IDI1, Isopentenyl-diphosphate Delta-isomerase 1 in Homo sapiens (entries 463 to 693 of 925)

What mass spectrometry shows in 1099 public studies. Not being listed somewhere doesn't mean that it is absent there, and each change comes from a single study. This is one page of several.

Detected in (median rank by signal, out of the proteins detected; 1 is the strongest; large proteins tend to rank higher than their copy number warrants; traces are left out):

* brain endothelial cells | #2900 of 8500 (1 study)
* PC-3 cells | #2600 of 6600 (8 studies, middle half 2000 to 3400)
* acute myeloid leukemia cells | #2100 of 4300 (1 study)
* KM12SM cells | #2600 of 6700 (1 study)
* EA.hy926 cells | #2800 of 7900 (2 studies)
* IMR-32 cells | #1800 of 3200 (1 study)
* SK-N-SH cells (Homo sapiens with Severe acute respiratory syndrome coronavirus 2) | #2200 of 4600 (1 study)
* lung | #3000 of 8800 (3 studies, 1400 to 3600)
* iPS cells | #1800 of 3400 (5 studies, 810 to 1900)
* HFFF2 cells (Homo sapiens with Human betaherpesvirus 5) | #2600 of 6800 (1 study)
* NCI-H1650 cells | #1800 of 3300 (1 study)
* cardiac microtissue | #1800 of 3300 (1 study)
* U-87 MG cells | #2700 of 7400 (3 studies, 1200 to 3300)
* bone marrow stromal stem cells | #1900 of 3700 (1 study)
* midbrain organoids | #2100 of 4400 (2 studies, 1100 to 3100)
* brain microvascular endothelial cells | #2200 of 4900 (5 studies, 1500 to 2800)
* gingival crevicular fluid (Homo sapiens with microbial community) | #1600 of 2500 (1 study)
* cardiac endothelial cells | #3000 of 8400 (1 study)
* bladder cancer cell lines | #2200 of 4900 (1 study)
* dentate gyrus | #2300 of 4900 (1 study)
* HFFF-TERT fibroblasts (Homo sapiens with Human betaherpesvirus 5) | #2700 of 7000 (2 studies, 2200 to 3200)
* transplanted colon organoids | #2700 of 6700 (1 study)
* liver endothelial cells | #3000 of 8400 (1 study)
* pericytes (Homo sapiens with Human immunodeficiency virus 1 with Severe acute respiratory syndrome coronavirus 2) | #2600 of 6500 (1 study)
* RCC4 cells | #2600 of 6300 (1 study)
* SCC61 cells | #1900 of 3300 (1 study)
* kidney tubular epithelial cells | #3200 of 9200 (1 study)
* MFM223 and MDA-MB-231 cells | #2700 of 6900 (1 study)
* coronary artery smooth muscle cells | #2000 of 3600 (2 studies, 1800 to 2200)
* HMC3 cells | #3000 of 8100 (2 studies, 1900 to 4100)
* bone marrow mesenchymal progenitor cells | #2000 of 3500 (1 study)
* premotor cortex | #2000 of 3700 (1 study)
* pancreas | #2700 of 6200 (3 studies, 2500 to 3700)
* H4 neuroglioma cells | #2000 of 3500 (1 study)
* amniotic fluid cells | #1800 of 2700 (1 study)
* PL45 cells | #1700 of 2500 (1 study)
* pancreatic islets | #2600 of 5800 (2 studies, 2200 to 2900)
* blood outgrowth endothelial cells | #3100 of 8300 (1 study)
* placenta | #1700 of 2500 (1 study)
* Hep3B2.1-7 cells | #2800 of 6600 (1 study)
* N/TERT-1 keratinocytes | #2800 of 6900 (1 study)
* valve interstitial cells | #3000 of 7600 (1 study)
* thymus | #1900 of 3100 (1 study)
* PNT1A cells | #2500 of 5300 (1 study)
* U2OS cells | #2800 of 6700 (11 studies, middle half 2400 to 3400)
* H1792 cells | #1900 of 2900 (1 study)
* hESC-derived organoids | #2900 of 7200 (1 study)
* kidney endothelial cells | #3200 of 8500 (1 study)
* jejunal enterocytes | #2700 of 6200 (1 study)
* frontal cortex | #2200 of 4100 (3 studies, 910 to 2600)
* mammary xenograft tumor (Homo sapiens with Mus musculus) | #3100 of 8100 (1 study)
* leukemic stem/progenitor cells | #3100 of 7800 (1 study)
* mobilized peripheral blood CD34+ cells | #3200 of 8300 (1 study)
* trophectoderm stem cells | #1900 of 3000 (1 study)
* paraganglioma | #2100 of 3500 (1 study)
* DKFZ-BT40 cells | #2700 of 5600 (1 study)
* skin fibroblasts | #2300 of 4100 (4 studies, 1300 to 3600)
* SK-MEL-28 cells | #3700 of 11000 (1 study)
* ARPE-19 cells | #2900 of 6600 (2 studies, 2100 to 3600)
* fibroblasts (Homo sapiens with Murine respirovirus) | #3000 of 7300 (1 study)
* SNU-423 cells | #2900 of 6600 (1 study)
* jejunal mucosa | #2900 of 6400 (1 study)
* SW48 cells | #2100 of 3400 (1 study)
* A1847 cells | #2400 of 4400 (1 study)
* cerebral cortex | #2700 of 5500 (2 studies, 1900 to 3500)
* H441 cells | #3200 of 7700 (2 studies, 2900 to 3500)
* patient-derived glioblastoma cells | #2300 of 4100 (1 study)
* stem cell-derived cardiomyocyte aggregates | #2300 of 4000 (1 study)
* peripheral blood AML blasts | #2700 of 5500 (1 study)
* ERα-CALUX cells | #2500 of 4700 (1 study)
* pericytes (Homo sapiens with Severe acute respiratory syndrome coronavirus 2) | #2900 of 6500 (1 study)
* hepatic stellate cells | #2900 of 6400 (1 study)
* kidney | #2300 of 3900 (3 studies, 2000 to 2400)
* fibroblasts | #3000 of 6800 (5 studies, 2300 to 3700)
* neuroblastoma cells | #2300 of 3800 (1 study)
* BT-20 cells | #2900 of 6000 (2 studies, 1600 to 4200)
* SK-N-BE(2) cells (Homo sapiens with Human alphaherpesvirus 3) | #2800 of 5600 (1 study)
* C-28/I2 cells | #2300 of 3800 (1 study)
* skin mast cells | #2000 of 2900 (1 study)
* bile duct | #2500 of 4600 (1 study)
* cultured adipocytes | #2900 of 6000 (1 study)
* GSC456 glioblastoma stem cells | #3100 of 7000 (1 study)
* K029A cells | #3000 of 6600 (1 study)
* Mast97 cells | #3500 of 8700 (1 study)
* articular chondrocytes | #3200 of 7200 (1 study)
* HK-2 cells (Homo sapiens with Severe acute respiratory syndrome coronavirus 2) | #2500 of 4300 (1 study)
* adipose tissue mast cells | #2100 of 3000 (1 study)
* KBM-7 cells | #3300 of 7500 (1 study)
* low-grade serous ovarian carcinoma cell lines | #2800 of 5500 (1 study)
* KM12C cells | #3100 of 6800 (1 study)
* MD55A3 cells | #3300 of 7700 (1 study)
* colon goblet cells | #3100 of 6800 (1 study)
* melanoma | #3300 of 7300 (3 studies, 1400 to 4400)
* AC16 cells (Homo sapiens with Severe acute respiratory syndrome coronavirus 2) | #2500 of 4400 (1 study)
* skin | #2300 of 3700 (5 studies, 1900 to 3500)
* platelets | #2300 of 3500 (2 studies)
* MUTZ-3 cells | #2500 of 4200 (1 study)
* pericytes | #3100 of 6500 (1 study)
* cancer-associated fibroblasts | #3200 of 6700 (2 studies, 2900 to 3400)
* peripheral blood leukemia cells | #2900 of 5600 (3 studies, 2600 to 3000)
* olfactory bulb | #2300 of 3300 (1 study)
* LNCaP AI cells | #3200 of 6700 (1 study)
* KM12 cells | #2900 of 5500 (2 studies, 1300 to 4500)
* NCI-H1975 cells | #2900 of 5500 (2 studies, 2100 to 3800)
* activated CD4+ T cells | #2300 of 3400 (1 study)
* A549 cells (Homo sapiens with Human adenovirus C serotype 5) | #3000 of 5600 (1 study)
* ovarian tumor | #3400 of 7300 (3 studies, 1300 to 3400)
* lung endothelial cells | #3700 of 8500 (1 study)
* BJ-5ta cells | #3200 of 6400 (1 study)
* AML cells | #3000 of 5800 (4 studies, 1600 to 3300)
* pancreatic tumor | #3600 of 8200 (2 studies, 2400 to 4900)
* kidney tubulointerstitium | #3300 of 6800 (1 study)
* renal proximal tubular epithelial cells (Homo sapiens with BK polyomavirus) | #3500 of 7500 (1 study)
* memory T cells | #3000 of 5500 (1 study)
* iPSC-derived endothelial cells | #3300 of 6700 (1 study)
* substantia nigra | #2900 of 5000 (2 studies, 2700 to 3100)
* prostate | #2800 of 4700 (2 studies, 1400 to 4200)
* colon | #2700 of 4300 (1 study)
* peripheral blood mononuclear cells | #3200 of 6100 (4 studies, 2300 to 3400)
* cerebellum | #2500 of 3700 (1 study)
* HFF-1 cells (Homo sapiens with Human betaherpesvirus 5) | #2900 of 5100 (1 study)
* NCI-H929 cells | #3800 of 8500 (1 study)
* HFFF2 cells | #3400 of 6700 (1 study)
* macrophages | #2600 of 3900 (1 study)
* rectal cancer | #2600 of 4000 (1 study)
* H4 cells | #3000 of 5100 (1 study)
* endometrium | #2600 of 4000 (1 study)
* renal proximal tubular epithelial cells | #3600 of 7500 (1 study)
* 451Lu cells | #2700 of 4000 (1 study)
* SW620 cells | #3500 of 6700 (4 studies, 2000 to 4600)
* urothelial tumor cells | #2600 of 3700 (1 study)
* myotubes | #2900 of 4800 (1 study)
* DAOY cells | #3300 of 5900 (2 studies, 2200 to 4400)
* TIG-3 cells | #3500 of 6700 (1 study)
* colon mucosa | #2700 of 4000 (2 studies, 2000 to 3400)
* pancreatic neuroendocrine neoplasm | #3600 of 7000 (1 study)
* tonsil | #3100 of 5000 (1 study)
* kidney cortex | #3400 of 6200 (1 study)
* MAST109 cells | #4100 of 8700 (1 study)
* naive T cells | #3300 of 5400 (1 study)
* prefrontal cortex | #4200 of 8500 (1 study)
* myocardium | #3600 of 6000 (1 study)
* 143B cells | #3100 of 4500 (1 study)
* Burkitt lymphoma tumor | #3300 of 4900 (1 study)
* iPSC-derived midbrain progenitor cells | #3800 of 6700 (1 study)
* breast tumor | #3200 of 4600 (3 studies, 1400 to 3600)
* pelvis | #3500 of 5400 (1 study)
* pleura | #3500 of 5500 (1 study)
* colorectal adenoma | #3800 of 6300 (2 studies, 2800 to 4700)
* proximal tubular epithelial cells | #3800 of 6400 (1 study)
* NCI-H1568 cells | #4100 of 7200 (1 study)
* skull | #3500 of 5100 (1 study)
* SU.86.86 cells | #4300 of 7900 (1 study)
* lung adenocarcinoma cells | #4200 of 7100 (2 studies, 3900 to 4400)
* patient-derived tumoroids | #4000 of 6600 (1 study)
* mesangial cells | #4100 of 6800 (1 study)
* right atrium | #3600 of 5200 (1 study)
* esophagus | #3900 of 6000 (1 study)
* DKFZ-BT66 cells | #3800 of 5700 (1 study)
* Hs 578T cells | #3800 of 5800 (1 study)
* skin tumor | #4100 of 6500 (1 study)
* synovial fibroblasts | #4000 of 6000 (1 study)
* fibroblasts (Homo sapiens with Human betaherpesvirus 5) | #4300 of 6900 (1 study)
* KCNR cells | #4900 of 8700 (1 study)
* synovial membrane | #4500 of 7000 (1 study)
* KYSE-270 cells | #5000 of 8300 (1 study)
* breast | #4500 of 6600 (2 studies, 4100 to 4800)
* tumor | #4400 of 6200 (1 study)

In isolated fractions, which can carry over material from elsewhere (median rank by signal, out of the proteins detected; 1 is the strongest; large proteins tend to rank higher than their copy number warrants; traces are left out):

* Caco-2 cells, culture medium | #190 of 2000 (1 study)
* pancreatic ductal adenocarcinoma cells, secretome | #370 of 3100 (1 study)
* HEK293F cells, cytoplasm | #520 of 5700 (1 study)
* 3D bone model, culture medium | #340 of 2300 (1 study)
* WI-26 fibroblasts, culture medium | #320 of 2000 (1 study)
* glioblastoma cells, culture medium | #360 of 2300 (1 study)
* HEK293 cells, cytosol | #460 of 3500 (1 study)
* MDA-MB-231 cells, cytosol | #510 of 4200 (1 study)
* IMR-90 cells, soluble fraction | #660 of 7100 (1 study)
* THP-1 cells, culture medium | #350 of 2000 (1 study)
* LS1034 cells, culture medium | #630 of 5700 (1 study)
* BEAS-2B cells, cytoplasm | #520 of 3800 (1 study)
* U937 cells, culture medium | #450 of 2100 (1 study)
* Man-13 embryonic stem cells, culture medium | #480 of 2300 (1 study)
* iPSC-derived astrocytes, culture medium | #560 of 3100 (1 study)
* keratinocytes, culture medium | #450 of 1600 (1 study)
* retina, lysis buffer extract | #760 of 4400 (1 study)
* MIA PaCa-2 cells, soluble fraction | #520 of 2000 (1 study)
* fibroblasts, culture medium | #490 of 1700 (1 study)
* brain microvascular endothelial cells, culture medium | #490 of 1700 (1 study)
* K562 cells, lysosomal insoluble fraction | #740 of 3600 (1 study)
* HEK293 cells, culture medium | #630 of 2500 (1 study)
* HEK293T cells, mitochondria | #670 of 2700 (1 study)
* MCF7 cells, extracellular vesicles | #670 of 2600 (1 study)
* Jurkat cells, extracellular vesicles | #860 of 4100 (2 studies, 560 to 1200)
* LNCaP cells, extracellular vesicles | #840 of 3800 (1 study)
* Expi293F cells, extracellular vesicles | #740 of 2900 (1 study)
* HEK293 cells, mitochondria | #770 of 3000 (2 studies, 400 to 1100)
* MDA-MB-231 cells, culture medium | #780 of 3000 (1 study)
* foreskin fibroblasts, cytoplasm | #1100 of 5900 (1 study)
* iPSC-derived cortical neurons, insoluble fraction | #890 of 3200 (1 study)
* PC-3 cells, extracellular vesicles | #940 of 3600 (1 study)
* fibroblasts, cytosol | #1200 of 6100 (1 study)
* fibroblasts, cytosol (Homo sapiens with Murine respirovirus) | #1200 of 5900 (1 study)
* colorectal cancer organoids, culture medium | #970 of 3700 (1 study)
* NGP cells, plasma membrane | #1200 of 5500 (1 study)
* HCT116 cells, cytoplasm | #970 of 3200 (1 study)
* HEK293 cells, soluble fraction | #1100 of 4200 (1 study)
* vascular smooth muscle cells, extracellular vesicles | #1100 of 3900 (1 study)
* BLaER1 cells, chromatin | #1300 of 4800 (1 study)
* SW480 cells, culture medium | #1400 of 5100 (1 study)

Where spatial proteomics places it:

* cytosol (UniProt gives peroxisome) | U2OS cells, SGBS adipocytes, SGBS preadipocytes, THP-1 cells, iPSC-CMs, CFBE41o- cells, A549 cells
* mitochondrion (UniProt gives peroxisome) | MRC-5 cells, HEK293 cells

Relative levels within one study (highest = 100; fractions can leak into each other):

* HCC70 cells 100, HCC1187 cells 95, HCC1569 cells 94, MCF7 cells 78, down to HCC1954 cells 52
* neural progenitor cells 100, cortical neurons 92, induced pluripotent stem cells 29
* hepatocytes 100, liver sinusoidal endothelial cells 50, hepatic stellate cells 28, Kupffer cells 15
* induced pluripotent stem cells 100, embryoid bodies 80, foreskin fibroblasts 49
* induced pluripotent stem cells 100, HT-29 cells 73, RKO cells 30
* embryonic stem cells 100, foreskin fibroblasts 71, embryoid bodies 56
* MV4-11 cells 100, RS4;11 cells 94, HEL92.1.7 cells 92, MOLM-13 cells 83, down to SKM-1 cells 16
* SH-4 cells 100, SK-MEL-1 cells 99, SK-MEL-3 cells 65, G-361 cells 30, down to A375 cells 24
* COR-L24 cells 100, TT cells 52, SU.86.86 cells 12, KYSE-270 cells 8
* foreskin fibroblasts 100, embryonic stem cells 51, 2102Ep cells 48
* NUGC cells 100, MKN cells 42
* HCT116 cells 100, HEK293T cells 87, RPE1 cells 67, U2OS cells 51
* PLC/PRF/5 cells 100, Huh7 cells 93, HuH-1 cells 86, HuH-6 cells 73, down to SNU-387 cells 27
* SK-MEL-147 cells 100, MCF7 cells 90, Jurkat cells 86, BLM cells 74, down to NCI-H1975 cells 22
* HPAC cells 100, Panc 10.05 cells 55, AsPC-1 cells 32, MIA PaCa-2 cells 27, down to SW1990 cells 22
* PLC/PRF/5 cells 100, Huh7 cells 93, HuH-1 cells 86, Huh-6 cells 73, down to PH5CH-LTm cells 23
* NCI-H1437 cells culture medium 100, NCI-H1975 cells culture medium 29, NCI-H23 cells culture medium 15
* CaOV3 cells 100, A2780 cells 80, JHOC-5 cells 49, NIH:OVCAR-3 cells 35, down to OVSAHO cells 26
* fractions of neural stem cells: cytosol 100, whole 88, nucleus 25
* K562 cells 100, NOMO-1 cells 86, MOLM-16 cells 30